# BT_4500 Fimbrillin family protein, Bacteroides thetaiotaomicron [Q89Z77]

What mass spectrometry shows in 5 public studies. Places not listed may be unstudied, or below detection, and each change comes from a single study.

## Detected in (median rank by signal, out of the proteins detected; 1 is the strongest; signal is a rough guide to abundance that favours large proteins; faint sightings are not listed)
cultured cells (Bacteroides thetaiotaomicron with Agathobacter rectalis)  #440 of 2000 (1 study)
cultured cells  #700 of 1900 (2 studies, 460 to 940)

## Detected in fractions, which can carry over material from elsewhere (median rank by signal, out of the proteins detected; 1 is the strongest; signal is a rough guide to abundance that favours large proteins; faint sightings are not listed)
cultured cells, outer membrane vesicles  #140 of 760 (1 study)
cultured cells, membranes  #720 of 3200 (1 study)

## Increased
glucose-6-phosphate dehydrogenase (BT1221) deletion vs wild type [outer membrane vesicles from cultures of Bacteroides thetaiotaomicron VPI-5482]: 6.7× (n=5)
BT1221 (G6PDH) deletion vs wild type [whole cells of Bacteroides thetaiotaomicron VPI-5482]: 48× (n=6)
rokA (glucokinase) deletion vs wild type [whole cells of Bacteroides thetaiotaomicron VPI-5482]: 34× (n=5)
rokA deletion in ppGpp0 background vs ppGpp0 alone [whole cells of Bacteroides thetaiotaomicron VPI-5482]: 8.5× (n=6)

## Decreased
egg-white protein vs glucose as sole carbon source [Bacteroides thetaiotaomicron VPI-5482 cultures in minimal medium]: 1.7× (n=3)
soy protein vs glucose as sole carbon source [Bacteroides thetaiotaomicron VPI-5482 cultures in minimal medium]: 1.8× (n=3)
ppGpp0 in rokA deletion vs rokA deletion alone [whole cells of Bacteroides thetaiotaomicron VPI-5482]: 2.3× (n=5)